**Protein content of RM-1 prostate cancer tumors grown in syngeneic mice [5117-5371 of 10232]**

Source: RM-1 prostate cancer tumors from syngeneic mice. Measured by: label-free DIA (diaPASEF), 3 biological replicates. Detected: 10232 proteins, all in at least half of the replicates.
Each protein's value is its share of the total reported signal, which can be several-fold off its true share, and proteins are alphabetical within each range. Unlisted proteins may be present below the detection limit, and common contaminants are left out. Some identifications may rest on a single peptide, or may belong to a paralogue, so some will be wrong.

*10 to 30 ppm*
- Aasdhppt, L-aminoadipate-semialdehyde dehydrogenase-phosphopantetheinyl transferase [Q9CQF6]
- Abhd6, Monoacylglycerol lipase ABHD6 [Q8R2Y0]
- Afap1l1, Actin filament-associated protein 1-like 1 [Q8BZI0]
- Aftph, Aftiphilin [Q80WT5]
- Agfg2, Arf-GAP domain and FG repeat-containing protein 2 [Q80WC7]
- Anapc2, Anaphase-promoting complex subunit 2 [Q8BZQ7]
- Ankrd46, Ankyrin repeat domain-containing protein 46 [Q8BTZ5]
- Ankrd52, Serine/threonine-protein phosphatase 6 regulatory ankyrin repeat subunit C [Q8BTI7]
- Antkmt, Adenine nucleotide translocase lysine N-methyltransferase [Q501J2]
- Arhgap25, Rho GTPase-activating protein 25 [Q8BYW1]
- Arl5a, ADP-ribosylation factor-like protein 5A [Q80ZU0]
- Ascc1, Activating signal cointegrator 1 complex subunit 1 [Q9D8Z1]
- Atad2, ATPase family AAA domain-containing protein 2 [Q8CDM1]
- Azgp1, Zinc-alpha-2-glycoprotein [Q64726]
- B3gat3, Galactosylgalactosylxylosylprotein 3-beta-glucuronosyltransferase 3 [P58158]
- B4galt7, Beta-1,4-galactosyltransferase 7 [Q8R087]
- B4gat1, Beta-1,4-glucuronyltransferase 1 [Q8BWP8]
- Bacc1, BPTF-associated chromatin complex component 1 [Q9DCT6]
- Bckdhb, 2-oxoisovalerate dehydrogenase subunit beta, mitochondrial [Q6P3A8]
- Bet1l, BET1-like protein [O35153]
- Bid, BH3-interacting domain death agonist [P70444]
- Bloc1s4, Biogenesis of lysosome-related organelles complex 1 subunit 4 [Q8VED2]
- Bltp2, Bridge-like lipid transfer protein family member 2 [Q5SYL3]
- Bltp3b, Bridge-like lipid transfer protein family member 3B [A2RSJ4]
- Bnip3, BCL2/adenovirus E1B 19 kDa protein-interacting protein 3 [O55003]
- Brd7, Bromodomain-containing protein 7 [O88665]
- Brd9, Bromodomain-containing protein 9 [Q3UQU0]
- C1galt1c1, C1GALT1-specific chaperone 1 [Q9JMG2]
- C8g, Complement component C8 gamma chain [Q8VCG4]
- Cacul1, CDK2-associated and cullin domain-containing protein 1 [Q8R0X2]
- Casp9, Caspase-9 [Q8C3Q9]
- Cav2, Caveolin-2 [Q9WVC3]
- Cblb, E3 ubiquitin-protein ligase CBL-B [Q3TTA7]
- Ccdc97, Coiled-coil domain-containing protein 97 [Q9DBT3]
- Ccna2, Cyclin-A2 [P51943]
- Cd180, CD180 antigen [Q62192]
- Cdh4, Cadherin-4 [P39038]
- Cdk13, Cyclin-dependent kinase 13 [Q69ZA1]
- Cdkn1a, Cyclin-dependent kinase inhibitor 1 [P39689]
- Cdyl2, Chromodomain Y-like protein 2 [Q9D5D8]
- Cetn2, Centrin-2 [Q9R1K9]
- Churc1, Protein Churchill [Q6DG52]
- Cir1, Corepressor interacting with RBPJ 1 [Q9DA19]
- Cnnm3, Metal transporter CNNM3 [Q32NY4]
- Cnot6l, CCR4-NOT transcription complex subunit 6-like [Q8VEG6]
- Coil, Coilin [Q5SU73]
- Crbn, Protein cereblon [Q8C7D2]
- Ctbs, Di-N-acetylchitobiase [Q8R242]
- Ctdsp1, Carboxy-terminal domain RNA polymerase II polypeptide A small phosphatase 1 [P58466]
- Ctu2, Cytoplasmic tRNA 2-thiolation protein 2 [Q3U308]
- Cwc25, Pre-mRNA-splicing factor CWC25 homolog [Q9DBF7]
- Dapk3, Death-associated protein kinase 3 [O54784]
- Daxx, Death domain-associated protein 6 [O35613]
- Dcp1a, mRNA-decapping enzyme 1A [Q91YD3]
- Ddx28, Probable ATP-dependent RNA helicase DDX28 [Q9CWT6]
- Dgat1, Diacylglycerol O-acyltransferase 1 [Q9Z2A7]
- Dgkz, Diacylglycerol kinase zeta [Q80UP3]
- Dmxl1, DmX-like protein 1 [Q6PNC0]
- Dnal4, Dynein axonemal light chain 4 [Q9DCM4]
- Dxo, Decapping and exoribonuclease protein [O70348]
- Ears2, Nondiscriminating glutamyl-tRNA synthetase EARS2, mitochondrial [Q9CXJ1]
- Eef1akmt2, EEF1A lysine methyltransferase 2 [Q9D853]
- Eeig2, EEIG family member 2 [Q8BQS4]
- Ell, RNA polymerase II elongation factor ELL [O08856]
- Eml1, Echinoderm microtubule-associated protein-like 1 [Q05BC3]
- Entpd3, Ectonucleoside triphosphate diphosphohydrolase 3 [Q8BFW6]
- Eppk1, Epiplakin [Q8R0W0]
- Eps8l2, Epidermal growth factor receptor kinase substrate 8-like protein 2 [Q99K30]
- Ezh2, Histone-lysine N-methyltransferase EZH2 [Q61188]
- F9, Coagulation factor IX [P16294]
- Fam210b, Protein FAM210B, mitochondrial [Q9D8B6]
- Fgr, Tyrosine-protein kinase Fgr [P14234]
- Fmnl1, Formin-like protein 1 [Q9JL26]
- Fmnl3, Formin-like protein 3 [Q6ZPF4]
- Fry, Protein furry homolog [E9Q8I9]
- Fzd2, Frizzled-2 [Q9JIP6]
- Gan, Gigaxonin [Q8CA72]
- Gcc2, GRIP and coiled-coil domain-containing protein 2 [Q8CHG3]
- Gdap2, Ganglioside-induced differentiation-associated protein 2 [Q9DBL2]
- Gdpd1, Lysophospholipase D GDPD1 [Q9CRY7]
- Get4, Golgi to ER traffic protein 4 homolog [Q9D1H7]
- Gga2, ADP-ribosylation factor-binding protein GGA2 [Q6P5E6]
- Gga3, ADP-ribosylation factor-binding protein GGA3 [Q8BMI3]
- Ggta1, N-acetyllactosaminide alpha-1,3-galactosyltransferase [P23336]
- Gins2, DNA replication complex GINS protein PSF2 [Q9D600]
- Gnl3l, Guanine nucleotide-binding protein-like 3-like protein [Q6PGG6]
- Golga3, Golgin subfamily A member 3 [P55937]
- Gpam, Glycerol-3-phosphate acyltransferase 1, mitochondrial [Q61586]
- Gpsm3, G-protein-signaling modulator 3 [Q3U1Z5]
- Gtf2h2, General transcription factor IIH subunit 2 [Q9JIB4]
- Gtf2h3, General transcription factor IIH subunit 3 [Q8VD76]
- Gxylt1, Glucoside xylosyltransferase 1 [Q3UHH8]
- Haus5, HAUS augmin-like complex subunit 5 [Q9D786]
- Hexim1, Protein HEXIM1 [Q8R409]
- Icam1, Intercellular adhesion molecule 1 [P13597]
- Il17re, Interleukin-17 receptor E [Q8BH06]
- Iqsec1, IQ motif and SEC7 domain-containing protein 1 [Q8R0S2]
- Irgq, Immunity-related GTPase family Q protein [Q8VIM9]
- Jmy, Junction-mediating and -regulatory protein [Q9QXM1]
- Kat6b, Histone acetyltransferase KAT6B [Q8BRB7]
- Katna1, Katanin p60 ATPase-containing subunit A1 [Q9WV86]
- Kdm4a, Lysine-specific demethylase 4A [Q8BW72]
- Khdc4, KH homology domain-containing protein 4 [Q3TCX3]
- Kifap3, Kinesin-associated protein 3 [P70188]
- Krt20, Keratin, type I cytoskeletal 20 [Q9D312]
- Lipe, Hormone-sensitive lipase [P54310]
- Llph, Protein LLP homolog [Q9D945]
- Lrrc20, Leucine-rich repeat-containing protein 20 [Q8CI70]
- Ltbp4, Latent-transforming growth factor beta-binding protein 4 [Q8K4G1]
- Ly6c1, Lymphocyte antigen 6C1 [P0CW02]
- Ly6c2, Lymphocyte antigen 6C2 [P0CW03]
- Map1lc3a, Microtubule-associated protein 1 light chain 3 alpha [Q91VR7]
- Mapkapk3, MAP kinase-activated protein kinase 3 [Q3UMW7]
- Mars2, Methionine--tRNA ligase, mitochondrial [Q499X9]
- Med18, Mediator of RNA polymerase II transcription subunit 18 [Q9CZ82]
- Mettl17, Ribosome assembly protein METTL17, mitochondrial [Q3U2U7]
- Mib1, E3 ubiquitin-protein ligase MIB1 [Q80SY4]
- Mrpl42, Large ribosomal subunit protein mL42 [Q9CPV3]
- Mrpl57, Large ribosomal subunit protein mL63 [Q9CQF8]
- Mtg1, Mitochondrial ribosome-associated GTPase 1 [Q8R2R6]
- Mtmr9, Myotubularin-related protein 9 [Q9Z2D0]
- Mtx2, Metaxin-2 [O88441]
- Mylk, Myosin light chain kinase, smooth muscle [Q6PDN3]
- Nabp1, SOSS complex subunit B2 [Q8BGW5]
- Napsa, Napsin-A [O09043]
- Ncf4, Neutrophil cytosol factor 4 [P97369]
- Nde1, Nuclear distribution protein nudE homolog 1 [Q9CZA6]
- Nefm, Neurofilament medium polypeptide [P08553]
- Nfat5, Nuclear factor of activated T-cells 5 [Q9WV30]
- Nfx1, Transcriptional repressor NF-X1 [B1AY10]
- Nhsl3, NHS-like protein 3 [A2A7S8]
- Nme7, Nucleoside diphosphate kinase homolog 7 [Q9QXL8]
- Nom1, Nucleolar MIF4G domain-containing protein 1 [Q3UFM5]
- Npl, N-acetylneuraminate lyase [Q9DCJ9]
- Nsd2, Histone-lysine N-methyltransferase NSD2 [Q8BVE8]
- Nsmce3, Non-structural maintenance of chromosomes element 3 homolog [Q9CPR8]
- Numb, Protein numb homolog [Q9QZS3]
- Olfml3, Olfactomedin-like protein 3 [Q8BK62]
- Otud6a, OTU domain-containing protein 6A [Q6IE21]
- Otud6b, Deubiquitinase OTUD6B [Q8K2H2]
- P3h3, Prolyl 3-hydroxylase 3 [Q8CG70]
- Pak4, Serine/threonine-protein kinase PAK 4 [Q8BTW9]
- Palm, Paralemmin-1 [Q9Z0P4]
- Pals1, Protein PALS1 [Q9JLB2]
- Pank3, Pantothenate kinase 3 [Q8R2W9]
- Pbx2, Pre-B-cell leukemia transcription factor 2 [O35984]
- Pde3a, cGMP-inhibited 3',5'-cyclic phosphodiesterase 3A [Q9Z0X4]
- Pde6d, Retinal rod rhodopsin-sensitive cGMP 3',5'-cyclic phosphodiesterase subunit delta [O55057]
- Pdk4, [Pyruvate dehydrogenase (acetyl-transferring)] kinase isozyme 4, mitochondrial [O70571]
- Pdp1, [Pyruvate dehydrogenase [acetyl-transferring]]-phosphatase 1, mitochondrial [Q3UV70]
- Pdxp, Chronophin [P60487]
- Pgap1, GPI inositol-deacylase [Q3UUQ7]
- Pla2r1, Secretory phospholipase A2 receptor [Q62028]
- Pld1, Phospholipase D1 [Q9Z280]
- Pls1, Plastin-1 [Q3V0K9]
- Pnpla6, Patatin-like phospholipase domain-containing protein 6 [Q3TRM4]
- Pole, DNA polymerase epsilon catalytic subunit A [Q9WVF7]
- Pomgnt2, Protein O-linked-mannose beta-1,4-N-acetylglucosaminyltransferase 2 [Q8BW41]
- Pon1, Serum paraoxonase/arylesterase 1 [P52430]
- Ppil2, RING-type E3 ubiquitin-protein ligase PPIL2 [Q9D787]
- Ppp1r13l, RelA-associated inhibitor [Q5I1X5]
- Prmt6, Protein arginine N-methyltransferase 6 [Q6NZB1]
- Prrx2, Paired mesoderm homeobox protein 2 [Q06348]
- Psenen, Gamma-secretase subunit PEN-2 [Q9CQR7]
- Pstpip1, Proline-serine-threonine phosphatase-interacting protein 1 [P97814]
- Q3U6N9, UPF0488 protein C8orf33 homolog
- Q8BN57, Protein C3orf33 homolog
- Q8R3Y5, Uncharacterized protein C19orf47 homolog
- Q9D7E4, UPF0449 protein C19orf25 homolog
- Qrich1, Transcriptional regulator QRICH1 [Q3UA37]
- Rab11fip5, Rab11 family-interacting protein 5 [Q8R361]
- Rab6b, Ras-related protein Rab-6B [P61294]
- Rabgef1, Rab5 GDP/GTP exchange factor [Q9JM13]
- Rasa4, Ras GTPase-activating protein 4 [Q6PFQ7]
- Rbck1, RanBP-type and C3HC4-type zinc finger-containing protein 1 [Q9WUB0]
- Rbm45, RNA-binding protein 45 [Q8BHN5]
- Rbp4, Retinol-binding protein 4 [Q00724]
- Rdh13, Retinol dehydrogenase 13 [Q8CEE7]
- Relb, Transcription factor RelB [Q04863]
- Rif1, Telomere-associated protein RIF1 [Q6PR54]
- Riok2, Serine/threonine-protein kinase RIO2 [Q9CQS5]
- Rmdn2, Regulator of microtubule dynamics protein 2 [Q8BSE0]
- Rmnd5a, E3 ubiquitin-protein ligase RMND5A [Q80YQ8]
- Rnaset2a/Rnaset2b, Ribonuclease T2-A [C0HKG5]
- Rnf123, E3 ubiquitin-protein ligase RNF123 [Q5XPI3]
- Robo1, Roundabout homolog 1 [O89026]
- Rspry1, RING finger and SPRY domain-containing protein 1 [Q8BVR6]
- Rtkn, Rhotekin [Q8C6B2]
- Rufy2, RUN and FYVE domain-containing protein 2 [Q8R4C2]
- Rundc3a, RUN domain-containing protein 3A [O08576]
- Rusf1, RUS family member 1 [Q91W34]
- Sar1a, Small COPII coat GTPase SAR1A [P36536]
- Scnm1, Sodium channel modifier 1 [Q8K136]
- Selenok, Selenoprotein K [Q9JLJ1]
- Selenow, Selenoprotein W [P63300]
- Senp1, Sentrin-specific protease 1 [P59110]
- Sfswap, Splicing factor, suppressor of white-apricot homolog [Q3USH5]
- Sil1, Nucleotide exchange factor SIL1 [Q9EPK6]
- Slc20a2, Sodium-dependent phosphate transporter 2 [Q80UP8]
- Slc25a36, Solute carrier family 25 member 36 [Q922G0]
- Slc35b1, Solute carrier family 35 member B1 [P97858]
- Slc35b3, Adenosine 3'-phospho 5'-phosphosulfate transporter 2 [Q922Q5]
- Slc66a3, Solute carrier family 66 member 3 [Q8C6U2]
- Slc6a9, Sodium- and chloride-dependent glycine transporter 1 [P28571]
- Slco2a1, Solute carrier organic anion transporter family member 2A1 [Q9EPT5]
- Smap, Small acidic protein [Q9R0P4]
- Smg1, Serine/threonine-protein kinase SMG1 [Q8BKX6]
- Smg9, Nonsense-mediated mRNA decay factor SMG9 [Q9DB90]
- Snrnp27, U4/U6.U5 small nuclear ribonucleoprotein 27 kDa protein [Q8K194]
- Snx13, Sorting nexin-13 [Q6PHS6]
- Snx30, Sorting nexin-30 [Q8CE50]
- Socs7, Suppressor of cytokine signaling 7 [Q8VHQ2]
- Spty2d1, Protein SPT2 homolog [Q68FG3]
- Steep1, STING ER exit protein [Q8VDP2]
- Stk25, Serine/threonine-protein kinase 25 [Q9Z2W1]
- Stk39, STE20/SPS1-related proline-alanine-rich protein kinase [Q9Z1W9]
- Taf2, Transcription initiation factor TFIID subunit 2 [Q8C176]
- Tbc1d10b, TBC1 domain family member 10B [Q8BHL3]
- Tbck, TBC domain-containing protein kinase-like protein [Q8BM85]
- Tceanc, Transcription elongation factor A N-terminal and central domain-containing protein [Q3US16]
- Tcp11l2, T-complex protein 11-like protein 2 [Q8K1H7]
- Terf2, Telomeric repeat-binding factor 2 [O35144]
- Timeless, Protein timeless homolog [Q9R1X4]
- Tmcc2, Transmembrane and coiled-coil domains protein 2 [Q80W04]
- Tmem126b, Complex I assembly factor TMEM126B, mitochondrial [Q9D1R1]
- Tmem176b, Transmembrane protein 176B [Q9R1Q6]
- Tmem18, Transmembrane protein 18 [Q3TUD9]
- Tmem88, Transmembrane protein 88 [Q9D0N8]
- Tomm40l, Mitochondrial import receptor subunit TOM40B [Q9CZR3]
- Tppp, Tubulin polymerization-promoting protein [Q7TQD2]
- Tpst1, Protein-tyrosine sulfotransferase 1 [O70281]
- Trappc13, Trafficking protein particle complex subunit 13 [Q3TIR1]
- Trappc9, Trafficking protein particle complex subunit 9 [Q3U0M1]
- Ttc17, Tetratricopeptide repeat protein 17 [E9PVB5]
- Ttc7b, Tetratricopeptide repeat protein 7B [E9Q6P5]
- Tuba8, Tubulin alpha-8 chain [Q9JJZ2]
- Tulp3, Tubby-related protein 3 [O88413]
- Ube2b, Ubiquitin-conjugating enzyme E2 B [P63147]
- Ubiad1, UbiA prenyltransferase domain-containing protein 1 [Q9DC60]
- Ubp1, Upstream-binding protein 1 [Q811S7]
- Ubr7, Putative E3 ubiquitin-protein ligase UBR7 [Q8BU04]
- Unc93b1, Protein unc-93 homolog B1 [Q8VCW4]
- Usp16, Ubiquitin carboxyl-terminal hydrolase 16 [Q99LG0]
- Usp25, Ubiquitin carboxyl-terminal hydrolase 25 [P57080]
- Usp30, Ubiquitin carboxyl-terminal hydrolase 30 [Q3UN04]
- Vezt, Vezatin [Q3ZK22]
- Vps13a, Intermembrane lipid transfer protein VPS13A [Q5H8C4]
- Vps72, Vacuolar protein sorting-associated protein 72 homolog [Q62481]
- Wdr41, WD repeat-containing protein 41 [Q3UDP0]
- Xaf1, XIAP-associated factor 1 [Q5NBU8]
- Xpo6, Exportin-6 [Q924Z6]
- Zdhhc6, Palmitoyltransferase ZDHHC6 [Q9CPV7]
- Zmiz1, Zinc finger MIZ domain-containing protein 1 [Q6P1E1]
- Znf346, Zinc finger protein 346 [Q9R0B7]
- Znf787, Zinc finger protein 787 [Q8BIF9]